COQ5 (2-methoxy-6-polyprenyl-1,4-benzoquinol methylase, mitochondrial) in Homo sapiens (entries 1 to 259 of 518)

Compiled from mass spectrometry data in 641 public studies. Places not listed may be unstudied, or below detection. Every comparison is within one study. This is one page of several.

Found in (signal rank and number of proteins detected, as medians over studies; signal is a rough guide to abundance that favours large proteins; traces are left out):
* type 1 skeletal muscle fibers: rank 340 of 1900 (1 study)
* type 2 skeletal muscle fibers: rank 350 of 1900 (1 study)
* left ventricle: rank 570 of 5000 (5 studies, 520 to 980)
* soleus muscle: rank 580 of 4700 (2 studies, 340 to 810)
* myocardium: rank 460 of 2800 (1 study)
* left ventricle myocardium: rank 470 of 2700 (2 studies, 390 to 540)
* interventricular septum: rank 800 of 5400 (1 study)
* heart left ventricle: rank 610 of 3100 (5 studies, 470 to 1500)
* left atrium: rank 800 of 5300 (1 study)
* muscle-tendon tissue: rank 610 of 3000 (1 study)
* skeletal muscle fibers: rank 520 of 2200 (7 studies, 350 to 700)
* right ventricle myocardium: rank 620 of 2600 (1 study)
* occipital artery: rank 790 of 4200 (1 study)
* right atrium: rank 940 of 5200 (2 studies, 790 to 1100)
* jejunal enterocytes: rank 1200 of 6200 (1 study)
* right atrial appendage: rank 970 of 3900 (1 study)
* heart: rank 840 of 2800 (5 studies, 630 to 1600)
* jejunal mucosa: rank 1300 of 6400 (1 study)
* skeletal muscle: rank 800 of 2300 (14 studies, middle half 540 to 1000)
* Merkel cell carcinoma xenograft tumor (Homo sapiens with Mus musculus): rank 1700 of 11000 (1 study)
* HEK293T cells (Homo sapiens with Severe acute respiratory syndrome coronavirus 2): rank 1300 of 5200 (1 study)
* hepatocytes: rank 1100 of 3500 (7 studies, 970 to 1500)
* prostate tumor orthograft (Homo sapiens with Mus musculus): rank 1000 of 3000 (1 study)
* peripheral blood leukocytes: rank 1200 of 4100 (1 study)
* temporal artery: rank 1300 of 4200 (1 study)
* ME-1 cells: rank 1500 of 5800 (1 study)
* cultured adipocytes: rank 1500 of 6000 (1 study)
* pelvis bone marrow: rank 1500 of 5500 (1 study)
* BE(2)-C cells: rank 1800 of 7400 (1 study)
* OE19 cells: rank 1200 of 3200 (1 study)
* acute myeloid leukemia cells: rank 1400 of 4300 (1 study)
* leukemic stem/progenitor cells: rank 1900 of 7800 (1 study)
* KM12C cells: rank 1800 of 6800 (1 study)
* PEO1 cells: rank 1700 of 6300 (1 study)
* peripheral blood leukemia cells: rank 1700 of 5600 (3 studies, 1600 to 2000)
* liver: rank 1500 of 4700 (19 studies, middle half 1300 to 2100)
* blastocyst: rank 1700 of 5800 (1 study)
* kidney tubulointerstitium: rank 1900 of 6800 (1 study)
* vertebra bone marrow: rank 1700 of 5400 (1 study)
* mobilized peripheral blood CD34+ cells: rank 2100 of 8300 (1 study)
* 2-cell embryo: rank 1800 of 6100 (1 study)
* KM12SM cells: rank 1900 of 6700 (1 study)
* articular chondrocytes: rank 2000 of 7200 (1 study)
* granulosa cells: rank 1500 of 4000 (2 studies, 1300 to 1600)
* iPSC-derived microglia: rank 1900 of 6500 (3 studies, 1600 to 2400)
* Flp-In T-REx 293 cells: rank 2200 of 8300 (1 study)
* 22Rv1 cells: rank 1800 of 6000 (5 studies, 1200 to 2700)
* proximal tubular epithelial cells: rank 1900 of 6400 (1 study)
* AML blasts: rank 1800 of 5800 (2 studies, 1800 to 1900)
* patient-derived tumoroids: rank 2000 of 6600 (1 study)
* peripheral blood AML blasts: rank 1800 of 5500 (1 study)
* liver spheroids: rank 1900 of 5900 (1 study)
* SU.86.86 cells: rank 2200 of 7900 (1 study)
* MIA PaCa-2 cells: rank 2000 of 6100 (8 studies, middle half 1600 to 2500)
* prostate cancer organoids: rank 2100 of 7100 (1 study)
* hepatocyte spheroids: rank 1400 of 3200 (3 studies, 1400 to 1800)
* mammary xenograft tumor (Homo sapiens with Mus musculus): rank 2300 of 8100 (1 study)
* VCaP cells: rank 2200 of 7100 (1 study)
* MO3.13 cells: rank 1100 of 1600 (1 study)
* white matter: rank 2200 of 6900 (1 study)
* TT cells: rank 2400 of 8100 (1 study)
* rectal cancer: rank 1700 of 4000 (1 study)
* A549-hACE2 cells: rank 2200 of 6700 (1 study)
* TEX cells: rank 2200 of 6800 (1 study)
* A549-hACE2 cells (Homo sapiens with Severe acute respiratory syndrome coronavirus 2): rank 2200 of 6700 (1 study)
* kidney cortex: rank 1800 of 4600 (2 studies, 1800 to 1900)
* sensorimotor cortex: rank 1500 of 3200 (1 study)
* germinal vesicle oocytes: rank 2100 of 6000 (1 study)
* colon mucosa: rank 1800 of 4200 (3 studies, 1700 to 2100)
* bone marrow plasma cells: rank 1900 of 4900 (2 studies, 1000 to 2900)
* kidney: rank 1600 of 3600 (6 studies, 1100 to 2100)
* KYSE-270 cells: rank 2500 of 8300 (1 study)
* cardiac organoids: rank 2000 of 5200 (2 studies, 1700 to 2400)
* colon goblet cells: rank 2300 of 6800 (1 study)
* pancreatic cancer cells: rank 2300 of 6300 (3 studies, 2100 to 3900)
* intestine: rank 1400 of 2600 (1 study)
* left atrial appendage: rank 1300 of 2200 (1 study)
* A549 cells (Homo sapiens with Influenza A virus): rank 2700 of 8600 (3 studies, 2400 to 4600)
* QBI-293 cells: rank 2400 of 7000 (1 study)
* exocrine pancreas: rank 2200 of 5800 (2 studies, 1500 to 2900)
* OV231 cells: rank 2500 of 7200 (1 study)
* LS180 cells: rank 3000 of 11000 (1 study)
* visceral adipose tissue: rank 1400 of 2500 (1 study)
* skull bone marrow: rank 1900 of 4300 (1 study)
* T-REx-293 cells: rank 2800 of 8900 (1 study)
* OCI-AML3 cells: rank 2100 of 5200 (2 studies, 2000 to 2200)
* CD34+ hematopoietic stem/progenitor cells: rank 2400 of 7000 (1 study)
* ileum: rank 1800 of 3500 (1 study)
* bronchoalveolar lavage fluid: rank 2000 of 4600 (1 study)
* skin tumor: rank 2400 of 6500 (1 study)
* middle temporal gyrus: rank 1700 of 3200 (1 study)
* PeTa cells: rank 1800 of 3700 (1 study)
* peripheral blood mononuclear cells: rank 2400 of 6100 (4 studies, 1700 to 3300)
* adrenal gland: rank 2400 of 6300 (3 studies, 1100 to 3300)
* LNCaP AI cells: rank 2500 of 6700 (1 study)
* MEG-01 cells: rank 2700 of 7300 (2 studies, 1800 to 3500)
* subcutaneous adipose tissue: rank 2200 of 4800 (2 studies, 1100 to 3200)
* colorectal cancer organoids: rank 2500 of 6300 (2 studies, 2300 to 2800)
* T cells: rank 2200 of 4800 (2 studies, 1400 to 3000)
* differentiated neural progenitor cells: rank 2400 of 5900 (1 study)
* Huh7 cells (Homo sapiens with SARS coronavirus): rank 2600 of 6500 (1 study)
* primary hepatocytes: rank 2400 of 5400 (2 studies, 2300 to 2400)
* colon: rank 2200 of 4600 (4 studies, 1800 to 2800)
* Capan-2 cells: rank 2300 of 4900 (1 study)
* Kasumi-1 cells: rank 2500 of 5900 (1 study)
* GSC456 glioblastoma stem cells: rank 2800 of 7000 (1 study)
* OVCAR-3 cells: rank 3100 of 8700 (2 studies, 1800 to 4400)
* intestinal organoid monolayers (Homo sapiens with microbial community): rank 2600 of 6300 (1 study)
* nasal mucosa: rank 2100 of 4000 (1 study)
* MDA-MB-468 cells: rank 2900 of 7400 (2 studies, 2800 to 3000)
* HepaRG cells: rank 1600 of 2400 (1 study)
* bile duct: rank 2300 of 4600 (1 study)
* SK-MEL-28 cells: rank 3500 of 11000 (1 study)
* HL-60 cells: rank 2500 of 5500 (4 studies, 2300 to 3400)
* WaGa cells (Homo sapiens with Merkel cell polyomavirus): rank 2200 of 4200 (1 study)
* SK-N-BE(2)-C cells: rank 2400 of 4700 (1 study)
* colorectal tumor: rank 2700 of 6100 (3 studies, 2000 to 2900)
* liver metastasis: rank 2900 of 7000 (1 study)
* BT-474 cells: rank 3100 of 8000 (2 studies, 2300 to 3900)
* Caco-2 cells: rank 2500 of 5200 (3 studies, 2300 to 4100)
* SK-OV-3 cells: rank 2300 of 4400 (2 studies, 1200 to 3400)
* transplanted colon organoids: rank 2400 of 4700 (1 study)
* induced hepatocytes: rank 2700 of 5900 (1 study)
* frontal cortex: rank 2200 of 4100 (3 studies, 1700 to 3600)
* foreskin fibroblasts: rank 3300 of 9000 (1 study)
* iPSC-derived macrophages: rank 3000 of 7200 (2 studies, 2800 to 3200)
* iPSC-derived cardiomyocyte differentiation culture: rank 2300 of 4400 (1 study)
* HepAD38 cells: rank 2300 of 4400 (1 study)
* THP-1 cells: rank 2500 of 5100 (13 studies, middle half 2400 to 3600)
* iPSC-derived retinal pigment epithelium: rank 3100 of 7600 (1 study)
* temporal cortex: rank 2400 of 4800 (2 studies, 2200 to 2700)
* AML cells: rank 2700 of 5800 (4 studies, 1600 to 3900)
* gastric cancer cell lines: rank 3100 of 7500 (1 study)
* macrophages: rank 2100 of 3600 (2 studies, 1900 to 2400)
* ML-2 cells: rank 2700 of 5800 (1 study)
* K029A cells: rank 2900 of 6600 (1 study)
* diffuse intrinsic pontine glioma cells: rank 2200 of 3800 (1 study)
* brain: rank 2600 of 5100 (3 studies, 1700 to 3300)
* naive pluripotent stem cells: rank 2300 of 4300 (1 study)
* 143B cells: rank 2400 of 4500 (1 study)
* SK-N-BE(2) cells (Homo sapiens with Human alphaherpesvirus 3): rank 2700 of 5600 (1 study)
* MCF7 and T47D cells: rank 3100 of 7400 (1 study)
* jejunal enteroids: rank 3000 of 6700 (1 study)
* iPSC-derived neural cells: rank 3300 of 8300 (1 study)
* Calu-3 cells: rank 3100 of 7400 (2 studies)
* prefrontal cortex: rank 3400 of 8500 (1 study)
* MCF10A cells: rank 3100 of 7300 (4 studies, 2500 to 4400)
* monocyte-derived macrophages: rank 2800 of 5700 (7 studies, 1100 to 3300)
* iPSC-derived cardiomyocytes: rank 2900 of 6200 (5 studies, 1700 to 4400)
* colon organoids: rank 3200 of 7500 (1 study)
* cerebellum: rank 2100 of 3300 (2 studies, 1800 to 2400)
* Huh7 cells (Homo sapiens with Severe acute respiratory syndrome coronavirus 2): rank 3200 of 7600 (1 study)
* monocyte-derived mature dendritic cells: rank 2300 of 3900 (1 study)
* COR-L24 cells: rank 3400 of 8500 (1 study)
* memory T cells: rank 2800 of 5500 (1 study)
* A549 cells (Homo sapiens with Simian adenovirus Y25 with Severe acute respiratory syndrome coronavirus 2): rank 3000 of 6400 (1 study)
* nasal epithelium ALI culture (Homo sapiens with Severe acute respiratory syndrome coronavirus 2): rank 2500 of 4300 (1 study)
* ovarian tumor: rank 3200 of 7300 (3 studies, 2100 to 3700)
* mitral valve: rank 2000 of 3000 (1 study)
* D283 Med cells: rank 3700 of 9600 (1 study)
* SKM-1 cells: rank 2900 of 6000 (1 study)
* colorectal adenoma: rank 2700 of 5200 (2 studies, 2500 to 2900)
* HepG2 cells: rank 3300 of 7400 (14 studies, middle half 2900 to 3600)
* SCC-25 cells: rank 2200 of 3300 (1 study)
* embryonic stem cells: rank 3200 of 7200 (5 studies, 2600 to 3800)
* Calu-3 cells (Homo sapiens with Severe acute respiratory syndrome coronavirus 2): rank 3300 of 7400 (4 studies, 2700 to 4000)
* pancreatic islets: rank 2900 of 5800 (2 studies, 2600 to 3100)
* MOLM-13 cells: rank 2900 of 5800 (3 studies, 2400 to 3000)
* Ramos cells: rank 3100 of 6700 (2 studies, 2600 to 3600)
* pancreatic tumor: rank 3500 of 8200 (2 studies, 2800 to 4100)
* nasal epithelium ALI culture: rank 2500 of 4300 (1 study)
* retinal pigment epithelium: rank 3200 of 7100 (1 study)
* A431 cells: rank 3400 of 8000 (2 studies, 3100 to 3800)
* thoracic aorta: rank 3200 of 6800 (1 study)
* mature monocyte-derived dendritic cells: rank 2400 of 3800 (1 study)
* OCI-AML2 cells: rank 2800 of 5200 (2 studies, 2700 to 2900)
* neuroblastoma cells: rank 2400 of 3800 (1 study)
* enteroids: rank 3100 of 6300 (1 study)
* breast tumor: rank 2900 of 5700 (2 studies, 2600 to 3300)
* PLB-985 cells: rank 3000 of 5900 (1 study)
* THP-1 macrophages: rank 2900 of 5500 (6 studies, 2600 to 4800)
* CD34+ bone marrow cells: rank 2500 of 4100 (1 study)
* LUHMES cells: rank 2700 of 4700 (2 studies, 2200 to 3200)
* UM-UC-3 cells: rank 2800 of 5200 (1 study)
* hippocampus: rank 2700 of 4700 (2 studies, 2200 to 3300)
* EA.hy926 cells: rank 3500 of 7900 (2 studies, 3400 to 3600)
* cultured cancer cells: rank 3600 of 8300 (1 study)
* Huh7 cells (Homo sapiens with MERS coronavirus): rank 3300 of 6900 (1 study)
* patient-derived glioblastoma cells: rank 2500 of 4100 (1 study)
* monocytes: rank 2500 of 3900 (1 study)
* monocyte-derived mature dendritic cells (Homo sapiens with Human alphaherpesvirus 1): rank 2500 of 3900 (1 study)
* AsPC-1 cells: rank 2500 of 4000 (1 study)
* SET-2 cells: rank 3100 of 5900 (1 study)
* T-ALL cells: rank 3500 of 7500 (1 study)
* pancreas: rank 3200 of 6200 (3 studies, 2600 to 3800)
* 293T cells: rank 3500 of 7600 (1 study)
* parietal cortex: rank 2500 of 3700 (1 study)
* OCI-AML5 cells: rank 3100 of 5900 (1 study)
* pelvis: rank 3000 of 5400 (1 study)
* SIG-M5 cells: rank 3100 of 5800 (1 study)
* intestinal epithelial cell monolayers: rank 3000 of 5500 (1 study)
* induced pluripotent stem cells: rank 3600 of 7800 (13 studies, middle half 3100 to 3900)
* 293T cells (Homo sapiens with Severe acute respiratory syndrome coronavirus 2): rank 3500 of 7600 (1 study)
* HEK293T cells: rank 3300 of 6400 (21 studies, middle half 2900 to 4200)
* T47D cells: rank 3300 of 6400 (2 studies, 3100 to 3400)
* Ishikawa cells: rank 3400 of 6800 (1 study)
* HEK293 cells: rank 3400 of 7000 (30 studies, middle half 2700 to 4400)
* HEL cells: rank 3000 of 5500 (1 study)
* A549 cells: rank 3500 of 7200 (19 studies, middle half 3000 to 4000)
* neutrophils: rank 2900 of 5000 (1 study)
* A549 cells (Homo sapiens with Influenza B virus): rank 3000 of 5300 (1 study)
* entorhinal cortex: rank 2800 of 4800 (1 study)
* naive T cells: rank 3000 of 5400 (1 study)
* premotor cortex: rank 2500 of 3700 (1 study)
* SD-1 cells: rank 3100 of 5700 (1 study)
* MCF7 cells: rank 3500 of 7000 (12 studies, middle half 2900 to 3900)
* kidney organoids: rank 2700 of 4200 (1 study)
* RS4;11 cells: rank 3200 of 5800 (1 study)
* JeKo-1 cells: rank 3100 of 5500 (1 study)
* EOL-1 cells: rank 3200 of 5900 (1 study)
* SW1463 cells: rank 3900 of 8600 (1 study)
* PC-3 cells: rank 3600 of 7500 (3 studies, 2300 to 4700)
* 1321N1 cells: rank 4300 of 11000 (1 study)
* medulloblastoma: rank 3700 of 7700 (2 studies, 2700 to 4700)
* PSN1 cells: rank 4000 of 8900 (1 study)
* SH-SY5Y cells: rank 3700 of 8000 (10 studies, middle half 3500 to 4900)
* KM12 cells: rank 3100 of 5500 (2 studies, 2300 to 4000)
* MUTZ-3 cells: rank 2700 of 4200 (1 study)
* iPSC-derived dopaminergic neurons: rank 3900 of 8800 (1 study)
* blood platelets: rank 2700 of 4100 (1 study)
* HaCaT cells: rank 4000 of 9000 (2 studies, 3700 to 4300)
* HPAF-II cells: rank 3000 of 4900 (1 study)
* U-87 MG cells: rank 3800 of 7900 (2 studies, 3300 to 4300)
* CD4+ T cells: rank 3700 of 7700 (2 studies, 3200 to 4300)
* BT-549 cells: rank 3600 of 7000 (1 study)
* AMO-1 cells: rank 3100 of 5300 (1 study)
* HMy2.C1R cells: rank 3800 of 7700 (1 study)
* esophagus: rank 3300 of 5900 (2 studies, 2800 to 3800)
* pluripotent stem cells: rank 3200 of 5600 (1 study)
* LPS141 cells: rank 3900 of 8200 (1 study)
* U2OS cells: rank 3700 of 7500 (8 studies, middle half 3300 to 4200)
* cultured breast cell line: rank 3600 of 6900 (1 study)
* embryoid bodies: rank 4200 of 9500 (1 study)
* NB1 cells: rank 3900 of 8300 (2 studies, 3900 to 4000)
* MV4-11 cells: rank 3600 of 7000 (4 studies, 3200 to 4400)
* NCI-H660 cells: rank 4200 of 9500 (1 study)
* LNCaP cells: rank 3500 of 6400 (4 studies, 2400 to 3900)
* SW480 cells: rank 3800 of 7900 (5 studies, 3200 to 6200)
* LS174T cells: rank 3400 of 6000 (1 study)
* skull: rank 2800 of 4200 (2 studies, 2100 to 3500)
* SKOV3-IP1 cells: rank 3500 of 6300 (1 study)
* KG-1a cells: rank 3400 of 6000 (1 study)
* myotubes: rank 3000 of 4800 (1 study)
* GAMG cells: rank 3700 of 7000 (2 studies)
* Caco-2 cells (Homo sapiens with Severe acute respiratory syndrome coronavirus 2): rank 3100 of 5100 (4 studies, 2600 to 4000)
* iPSC-derived cardiac cells: rank 3600 of 6800 (1 study)
* cancer cell lines: rank 3700 of 6900 (2 studies, 3500 to 3800)
* A375 cells: rank 3500 of 6200 (8 studies, middle half 3100 to 3700)
* iPSC-derived astrocytes: rank 3400 of 6000 (2 studies, 2600 to 4200)